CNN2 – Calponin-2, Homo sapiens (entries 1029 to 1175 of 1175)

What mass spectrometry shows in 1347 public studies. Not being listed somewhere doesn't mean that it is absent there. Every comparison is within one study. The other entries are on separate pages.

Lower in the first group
* day 5 vs day 3 of doxycycline-induced NGN3 differentiation, in human NGN3-inducible iPSC-derived neurons (NGN3m line) differentiated in culture: 2.9-fold (n=3)
* day 9 of differentiation vs day 0 iPSCs, in human Ff-I01 iPSCs differentiated into hepatocyte-like cells in 2D culture: 1.5-fold (n=3)
* day 11 of differentiation vs day 0 iPSCs, in human Ff-I01 iPSCs differentiated into hepatocyte-like cells in 2D culture: 1.8-fold (n=3)
* day 13 of differentiation vs day 0 iPSCs, in human Ff-I01 iPSCs differentiated into hepatocyte-like cells in 2D culture: 2.9-fold (n=3)
* day 17 of differentiation vs day 0 iPSCs, in human Ff-I01 iPSCs differentiated into hepatocyte-like cells in 2D culture: 2.1-fold (n=2)
* day 21 of differentiation vs day 0 iPSCs, in human Ff-I01 iPSCs differentiated into hepatocyte-like cells in 2D culture: 1.6-fold (n=3)
* pitavastatin (24 h) vs DMSO, in BRAF-inhibitor resistant cells, in human K029A melanoma cells: 1.5-fold (n=3)
* pitavastatin (24 h) vs DMSO, in LacZ-expressing cells, in chronically BRAF-inhibitor adapted human K029A melanoma cells: 1.4-fold (n=3)
* PMA vs untreated, in SNORD127-inactivated cells, in human K562 cells with SNORD127 gene inactivated: 1.7-fold (n=3)
* PMA vs untreated, in SNORD98-inactivated cells, in human K562 cells with SNORD98 gene inactivated: 1.6-fold (n=4)
* PMA vs untreated, in SNORD91A-inactivated cells, in human K562 cells with SNORD91A gene inactivated: 1.7-fold (n=4)
* imatinib-resistant ImR vs parental K562, both drug-free, in human K562 chronic myeloid leukemia cells and their imatinib-resistant derivative ImR: 1.7-fold (n=4)
* differentiation day 2 (48 h) vs proliferating myoblasts (day -1), in immortalized human KM155C25 skeletal muscle satellite cells: 1.4-fold (n=3)
* differentiation day 3 (72 h) vs proliferating myoblasts (day -1), in immortalized human KM155C25 skeletal muscle satellite cells: 1.6-fold (n=3)
* differentiation day 4 (96 h) vs proliferating myoblasts (day -1), in immortalized human KM155C25 skeletal muscle satellite cells: 1.8-fold (n=3)
* LNCaP prostate cancer cells vs benign RWPE-1 cells, both in MEM, in human LNCaP prostate cancer cells vs human RWPE-1 benign prostate epithelial cells: 3.2-fold (n=3)
* large cell neuroendocrine carcinoma vs adenocarcinoma, in early-stage non-small cell lung cancer tumours: 1.4-fold (n=10)
* co-culture with neural progenitor cells vs spheroids alone, in human MCF-7 breast cancer cells FACS-sorted from 3D spheroids: 1.8-fold (n=4)
* STARD7 shRNA knockdown vs control shRNA, in human MCF7 breast cancer cells: 2-fold (n=3)
* cisplatin-resistant vs cisplatin-sensitive, in human MDA-MB-231 triple-negative breast cancer cells: 1.6-fold (n=3)
* NEDD4 siRNA knockdown vs control siRNA, in human MDA-MB-231 breast cancer cells: 1.4-fold (n=3)
* 100 nM crenolanib vs DMSO control, in extracellular vesicles secreted by human MOLM-14 acute myeloid leukemia cells: 1.5-fold (n=3)
* 10 nM crenolanib plus 50 nM HPI-1 vs DMSO control, in extracellular vesicles secreted by human MOLM-14 acute myeloid leukemia cells: 1.4-fold (n=3)
* CAF-induced MDSC vs immature dendritic cells, in monocyte-derived myeloid cells from healthy human blood donors: 1.9-fold (n=3)
* IGF1 supplementation vs none, day 3 of differentiation, in primary human myotubes differentiated in culture from skeletal muscle myoblasts in serum-free medium: 1.5-fold (n=4)
* IGF1 supplementation vs none, day 5 of differentiation, in primary human myotubes differentiated in culture from skeletal muscle myoblasts in serum-free medium: 1.5-fold (n=4)
* day 10 vs day 1 of differentiation, without IGF1, in primary human myotubes differentiated in culture from skeletal muscle myoblasts in serum-free medium: 1.6-fold (n=4)
* day 10 vs day 1 of differentiation, with IGF1, in primary human myotubes differentiated in culture from skeletal muscle myoblasts in serum-free medium: 1.9-fold (n=4)
* day 21 neural stem cells vs day 0 iPSCs, in 3D neural stem cell spheroids derived from human SBAD2 iPSCs by neural induction vs human SBAD2 induced pluripotent stem cells: 2.8-fold (n=5)
* radioresistant OE33R vs parental radiosensitive OE33P, in human OE33 oesophageal adenocarcinoma cells: 1.5-fold (n=4)
* doxycycline-induced CDS2 knockout vs DMSO vehicle, in human OMM2.5 uveal melanoma cells expressing Cas9 with a doxycycline-inducible CDS2 sgRNA: 1.3-fold (n=3)
* day 59 duct-like organoids vs day 13 pancreatic progenitors, in pancreatic cells differentiated in vitro from human embryonic stem cell line HUES8: 1.5-fold (n=3)
* 5 uM brequinar (24 h) vs DMSO, in human PaTu-8902 pancreatic cancer cells: 1.5-fold (n=3)
* 500 nM brequinar (7 days) vs DMSO, in human PaTu-8902 pancreatic cancer cells: 1.8-fold (n=3)
* 5 uM brequinar (7 days) vs DMSO, in human PaTu-8902 pancreatic cancer cells: 1.9-fold (n=3)
* day 8 vs day 0 of neuronal induction, 2D culture, in human ReNcell neural stem cells differentiated into neurons: 1.5-fold (n=2)
* day 3 vs day 0 of neuronal induction, 3D culture, in human ReNcell neural stem cells differentiated into neurons: 1.6-fold (n=2)
* day 8 vs day 0 of neuronal induction, 3D culture, in human ReNcell neural stem cells differentiated into neurons: 2.1-fold (n=2)
* day 18 vs day 0 of neuronal induction, 3D culture, in human ReNcell neural stem cells differentiated into neurons: 2.7-fold (n=2)
* differentiated vs undifferentiated, wild type, in human SH-SY5Y neuroblastoma cells: 1.9-fold (n=3)
* abrocitinib 4 weeks vs before treatment, lesional skin, in skin tape strips from adults with moderate-to-severe atopic dermatitis, abrocitinib arm: 1.7-fold (n=11)
* CDS2 knockout vs control sgRNA, in human SK-MEL-2 melanoma cells: 1.6-fold (n=4)
* MPP8 knockout vs non-targeting control, in human SK-N-BE2 neuroblastoma cells expressing Cas9: 2.3-fold (n=3)
* EPEC-1 TirAA infection (2 h) vs uninfected, in human SNU-C5 colorectal cancer cells: 1.3-fold (n=2)
* 8 days vs 0 min of differentiation, in human pluripotent stem cells differentiating into cerebral organoids: 1.5-fold (n=4)
* FB23-2 (8 µM, 24 h) vs DMSO, in patient-derived SU-DIPGXIII diffuse midline glioma cells: 1.9-fold (n=3)
* chronic vs acute stimulation at day 6, in in vitro stimulated primary human T cells: 4.9-fold (n=3)
* chronic vs acute stimulation at day 8, in in vitro stimulated primary human T cells: 6.3-fold (n=3)
* GPX1 shRNA knockdown vs non-targeting control shRNA, in human T-5H-FC#1 myxoid liposarcoma model cells transduced with lentiviral shRNA, grown as adherent monolayer cultures: 1.6-fold (n=3)
* PMA-differentiated M0 macrophages vs undifferentiated THP-1 monocytes, in PMA-differentiated human THP-1 macrophages vs human THP-1 cells: 2.2-fold (n=3)
* 2% DMSO vs N2B27 medium without DMSO, in human naive pluripotent stem cells differentiated in 2D culture toward trophectoderm: 2.5-fold
* DON plus prostratin vs untreated, in human U1 promonocytic cells latently infected with HIV-1: 1.4-fold (n=3)
* 10 µM L41 (72 h) vs untreated, in human U251 glioblastoma cells: 1.6-fold (n=3)
* temozolomide for 10 days vs untreated, in human U251 glioblastoma cells under continuous temozolomide treatment: 1.5-fold (n=5)
* CPSF6 knockdown vs non-silencing control, both at 37 °C, in human U-2 OS osteosarcoma cells: 2-fold (n=4)
* CPSF6 knockdown vs non-silencing control, both at 39 °C, in human U-2 OS osteosarcoma cells: 2.1-fold (n=4)
* 32 °C vs 37 °C in non-silencing control cells, in human U-2 OS osteosarcoma cells: 1.6-fold (n=4)
* DON plus prostratin vs untreated, in human U937 promonocytic cells: 1.4-fold (n=3)
* TBXT-inhibiting DARPin D4 vs control DARPin E3_5, both with IGFBP3 knockout, in human UM-Chor1 chordoma cells expressing Cas9: 1.6-fold (n=3)

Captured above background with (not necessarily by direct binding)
* mycBirA*-Rab11a vs mycBirA* alone, in streptavidin pull-downs from human A2780 ovarian cancer cells expressing mycBirA*: 2.1-fold (n=4)
* FLAG-PLIN5(Δ461-463) pull-down vs FLAG-β-Gal pull-down, in anti-FLAG pull-downs from human AC16 cardiomyocytes: 7.1-fold (n=3)
* PLIN1-APEX2 labeling vs negative control without H2O2, both with forskolin, in neutravidin pull-downs of biotinylated proteins from human adipocytes differentiated in culture from adipose-derived progenitor cells: quantified only in PLIN1 Fsk (n=3)
* mEGFP-STXBP5 VAMP-like domain pull-down vs mEGFP alone, in GFP-nanobody pull-downs from human endothelial cells expressing mEGFP-tagged proteins: 2.2-fold (n=3)
* BirA*-ARGLU1 pull-down vs BirA* alone, both vehicle-treated, in BioID streptavidin pull-downs of BirA*-ARGLU1 from human Flp-In T-REx 293 cells vs streptavidin pull-downs of BirA* control from human Flp-In T-REx 293 cells: 28-fold (n=2)
* FLAG-TurboID-UPF1 vs FLAG-TurboID alone, in SMG7 knockout cells with SMG5 knockdown, in streptavidin pull-downs of biotinylated proteins from human Flp-In T-REx 293 cells expressing FLAG-TurboID constructs: quantified only in UPF1 KO+SMG5 KD (n=3)
* BirA-ADAR1 p150 vs BirA-GFP, untreated, in BioID proximity-labeling pull-downs from human Flp-In T-REx 293 cells: quantified only in p150 untreated (n=3)
* HDAC1-FLAG pull-down vs control pull-down, in anti-FLAG pull-downs from human HAP1 cells: 2.6-fold (n=3)
* RBM42-APEX2 pull-down vs parental control without APEX2, untreated, in streptavidin pull-downs of biotinylated nuclear proteins from human HCT116 cells: 2.7-fold (n=3)
* anti-HUWE1 pull-down vs IgG control, in parental cells, in immunoprecipitates from human HCT116 cells: 3.5-fold (n=3)
* anti-HUWE1 pull-down vs IgG control, in HUWE1-WT cells, in immunoprecipitates from human HCT116 cells: 3.6-fold (n=3)
* HUWE1 pull-down vs IgG control, parental cells, in immunoprecipitates from parental human HCT116 cells: quantified only in Parental HUWE1 IP (n=3)
* HUWE1 pull-down vs IgG control, HUWE1-WT cells, in immunoprecipitates from human HCT116 cells with the wild-type HUWE1 cysteine re-introduced at the endogenous locus: quantified only in WT HUWE1 IP (n=3)
* RPN11-biotin pull-down vs untagged wild-type control, not crosslinked, in streptavidin pull-downs from human HCT116 cells: 2.2-fold (n=2)
* eGFP-FAN1 pull-down vs parental cells without GFP-FAN1, in GFP-Trap pull-downs from nuclear-enriched extracts of human HEK293 Flp-In T-REx cells: 2.7-fold (n=4)
* anti-TOMM20 antibody vs control IgG, in antibody-guided proximity-labeling pull-downs from human HEK293T cells: 6.3-fold (n=3)
* Af1521 beads vs empty beads, with wild-type PARP14 expressed, in Af1521 macrodomain pull-downs from human HEK293T cells expressing YFP-PARP14 vs empty control-bead pull-downs from human HEK293T cells expressing YFP-PARP14: quantified only in WT Af1521 (n=5, technical repeats)
* Af1521 beads vs empty beads, with macrodomain 1 mutant PARP14 expressed, in Af1521 macrodomain pull-downs from human HEK293T cells expressing YFP-PARP14 vs empty control-bead pull-downs from human HEK293T cells expressing YFP-PARP14: quantified only in MD1 Af1521 (n=5, technical repeats)
* wild-type TTP-APEX2 pull-down vs GFP-APEX2 control, in streptavidin pull-downs of APEX2-labelled proteins from doxycycline-induced human HEK293T cells expressing APEX2 fusion constructs: 2.2-fold (n=3)
* TurboID::SQSTM1 pull-down vs TurboID alone, in streptavidin pull-downs of biotinylated proteins from human HEK-293T cells transduced with lentiviral constructs: 3.3-fold (n=4)
* Kv1.3-TurboID fusion pull-down vs non-TurboID control pull-down, in streptavidin pull-downs of biotinylated proteins from human Jurkat T cells: quantified only in Kv1.3-TurboID (n=3)
* UltraID-MALT1 wild type vs UltraID-P2A-MALT1 control, in streptavidin pull-downs of biotin-labelled proteins from MALT1-knockout Jurkat cells reconstituted with UltraID constructs: 3.4-fold (n=3)
* ERα BAR vs no-primary-antibody control, in BAR pull-downs from human MCF7 cells: 4.8-fold (n=3)
* DDR1 pY484 phosphopeptide pull-down vs blocked beads, in pull-downs from a mixed lysate of human Jurkat, MCF-7, MV4-11 and SK-N-BE2 cells: 2.3-fold (n=14, technical repeats)
* TurboID-Δ133p53α pull-down vs TurboID alone, in streptavidin pull-downs from human U2OS Flp-In T-REx cells expressing TurboID fusions, induced with tetracycline for 24 h: quantified only in Δ133p53α (n=3)
* TurboID-Δ40p53α pull-down vs TurboID alone, in streptavidin pull-downs from human U2OS Flp-In T-REx cells expressing TurboID fusions, induced with tetracycline for 24 h: quantified only in Δ40p53α (n=3)
* FRS2-APEX2 pull-down vs FRS2-mNeonGreen no-APEX control, in serum-free medium, in streptavidin pull-downs of biotin-phenol-labeled proteins from human UW228 medulloblastoma cells expressing FRS2 fusions: 2.2-fold (n=3)

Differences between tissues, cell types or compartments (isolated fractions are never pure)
* embryonal carcinoma cells vs foreskin fibroblasts, in Homo sapiens: 1.8-fold lower (n=3)
* late vs early endosomes, infected without amphotericin B, in Homo sapiens A549 cells: 2.7-fold lower (n=3)
* primary adipocytes vs stromal vascular fraction, in Homo sapiens: 2.4-fold lower (n=7)
* anion exchange late peak vs protein extract, in guanidine-HCl extracts of thoracic aortic aneurysm tissue from patients: 3-fold lower (n=3)
* anion exchange early peak vs protein extract, in guanidine-HCl extracts of thoracic aortic aneurysm tissue from patients: 2.3-fold lower (n=3)
* heparin cation exchange peak vs protein extract, in guanidine-HCl extracts of thoracic aortic aneurysm tissue from patients: 4.2-fold lower (n=4)
* blood outgrowth endothelial cells vs umbilical vein endothelial cells, both untreated, in Homo sapiens: 2.1-fold higher (n=3)
* CAF secretome vs colorectal cancer cell secretome, in Homo sapiens culture medium: 1.5-fold higher (n=9)
* cancer-associated fibroblasts vs cancer cell lines, in Homo sapiens: 3.4-fold higher (n=3)
* P1 subpopulation vs unfractionated bulk sEVs, in Homo sapiens cardiac progenitor cells extracellular vesicles: 1.6-fold lower (n=4)
* nucleus vs cytosol, resting cells, in Homo sapiens CD4+ T cells: 4.4-fold lower (n=3)
* membrane/organelle fraction vs cytosol, resting cells, in Homo sapiens CD4+ T cells: 2.8-fold lower (n=3)
* nucleus vs cytoplasm in mock-infected cells, in Homo sapiens cultured cells: 5.9-fold lower (n=4)
* embryonic stem cells vs foreskin fibroblasts, in Homo sapiens: 1.7-fold lower (n=3)
* FOXJ1-positive vs FOXJ1-negative epithelium, in laser-microdissected epithelial cells from human fallopian tube lesions and high-grade serous carcinoma: 1.7-fold lower (n=25)
* fibroblasts vs embryonic stem cells, in Homo sapiens: 1.9-fold lower (n=3)
* fibroblastic foci vs IPF alveoli, in laser-capture microdissected formalin-fixed lung tissue from humans: 2.1-fold higher (n=12)
* nuclear vs cytoplasmic fraction, mock-infected, in Homo sapiens foreskin fibroblasts: 16-fold lower (n=3)
* tumor cell regions vs cancer-associated fibroblast regions, in Homo sapiens: 4.3-fold lower (n=3)
* HBMEC/ciB vs hCMEC/D3 plasma membrane, in Homo sapiens plasma membrane: 2.3-fold lower (n=3)
* microsomes vs cell lysate, in human HEK293T cells expressing cleavable epitope-tagged REEP5: 1.9-fold lower (n=3)
* HepG2 cells vs PH5CH hepatocytes, in Homo sapiens: 2-fold lower (n=3)
* HT-29 cells vs iPSCs, in Homo sapiens: 1.3-fold lower (n=3)
* Huh-7 Lunet hepatoma cells vs HEK293 cells, in Homo sapiens: 8.8-fold higher (n=4)
* hiPS cells vs HEK293 cells, both carrying inducible KRAB-dCas9, in Homo sapiens: 100-fold higher (n=3)
* neurites vs somata, wild-type ZNF804A, in Homo sapiens iPSC-derived cortical neurons: 2.8-fold higher (n=5)
* 100,000 g pellet vs 10,000 g pellet, in extracellular vesicles from conditioned medium of human Jurkat cells: 1.7-fold lower (n=3)
* KURAMOCHI vs OVSAHO cells, in Homo sapiens: 3.9-fold higher (n=6)
* KURAMOCHI vs NIHOVCAR3 cells, in Homo sapiens: 1.7-fold higher (n=6)
* KURAMOCHI vs CAOV3 cells, in Homo sapiens: 3.5-fold higher (n=6)
* MoVes vs small EVs, in extracellular vesicles from human MDA-MB-231 breast cancer cells: 2-fold higher (n=3)
* monocytes vs CD8+ T cells, in Homo sapiens: 4.4-fold lower (n=4)
* nucleus vs whole cell input, in human neural stem cells: 2.4-fold lower (n=4)
* nucleus vs cytosol, in human neural stem cells: 2.6-fold lower (n=4)
* hSYN1::dTomato+ neurons vs SOX2::EGFP+ progenitors at day 120, in Homo sapiens: 1.5-fold higher (n=3)
* islets vs exocrine tissue, non-pregnant, in Homo sapiens: 1.6-fold lower (n=6)
* stroma vs tumor epithelium, in Homo sapiens: 3.8-fold higher (n=15)
* PC3 vs 22RV1 cells, both vehicle controls in full medium, in Homo sapiens: 2-fold higher (n=2)
* RKO cells vs iPSCs, in Homo sapiens: 4.3-fold lower (n=3)
* RS4;11 B-ALL cells vs EBV B lymphoblastoid cells, in Homo sapiens cell surface: 15-fold lower (n=3)
* SCC-25 cells vs HSC-6 cells, in Homo sapiens: 2.6-fold lower (n=3)
* large extracellular vesicles vs cell lysate, in human SW480 colorectal cancer cells: 1.6-fold higher (n=3)
* small extracellular vesicles vs cell lysate, in human SW620 colorectal cancer cells: 2.4-fold higher (n=3)
* large extracellular vesicles vs cell lysate, in human SW620 colorectal cancer cells: 2.8-fold higher (n=3)
* fibroblast-like synoviocytes vs mesenchymal stromal cells, in Homo sapiens: 2-fold lower (n=5)

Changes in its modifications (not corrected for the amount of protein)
* K66 acetylation (Q99439): HDAC3 knockout with catalytically inactive HDAC3 vs wild type, in human HAP1 cells: 1.4-fold lower (n=3)
* S11 phosphorylation (Q99439): 10% serum (10 min) vs untreated, in human cardiac myocytes (HCM) in culture: 1.6-fold lower (n=4)
* S15 phosphorylation (Q99439): vvDD-IL2 vaccinia virus infection vs mock, in human PANC-1 pancreatic carcinoma cells: 1.5-fold higher (n=4)
* T252 phosphorylation (Q99439): 10% serum (10 min) vs untreated, in human cardiac myocytes (HCM) in culture: 4.6-fold lower (n=4)
* Y184 phosphotyrosine (Q99439): BTK L528W vs wild-type BTK, both DMSO-treated, in human TMD8 lymphoma cells expressing BTK: 1.4-fold lower (n=2)
* Y184 phosphotyrosine (Q99439): pirtobrutinib vs DMSO in wild-type BTK cells, in human TMD8 lymphoma cells expressing BTK: 2-fold lower (n=2)
* Y184 phosphotyrosine (Q99439): pirtobrutinib vs DMSO in BTK L528W cells, in human TMD8 lymphoma cells expressing BTK: 2.3-fold lower (n=3)
* Y184 tyrosine phosphorylation (Q99439): CSK inhibitor (15 min) vs DMSO, in human TMD8 B-cell lymphoma cells: 1.9-fold lower (n=3)
* Y184 tyrosine phosphorylation (Q99439): CSK inhibitor (120 min) vs DMSO, in human TMD8 B-cell lymphoma cells: 4.8-fold lower (n=3)
* Y191 phosphotyrosine (Q99439): BTK L528W vs wild-type BTK, both DMSO-treated, in human TMD8 lymphoma cells expressing BTK: 2-fold lower (n=2)
* Y191 phosphotyrosine (Q99439): pirtobrutinib vs DMSO in wild-type BTK cells, in human TMD8 lymphoma cells expressing BTK: 2.1-fold lower (n=2)
* Y191 phosphotyrosine (Q99439): pirtobrutinib vs DMSO in BTK L528W cells, in human TMD8 lymphoma cells expressing BTK: 2.6-fold lower (n=3)
* Y231 phosphotyrosine (Q99439): BTK L528W vs wild-type BTK, both DMSO-treated, in human TMD8 lymphoma cells expressing BTK: 1.6-fold lower (n=2)
* Y231 phosphotyrosine (Q99439): pirtobrutinib vs DMSO in wild-type BTK cells, in human TMD8 lymphoma cells expressing BTK: 1.9-fold lower (n=2)
* Y231 phosphotyrosine (Q99439): pirtobrutinib vs DMSO in BTK L528W cells, in human TMD8 lymphoma cells expressing BTK: 2.5-fold lower (n=3)
* Y231 tyrosine phosphorylation (Q99439): 3-IB-PP1 (120 min) vs DMSO, in human TMD8 B-cell lymphoma cells expressing analog-sensitive CSK-T266G: 1.7-fold lower (n=2)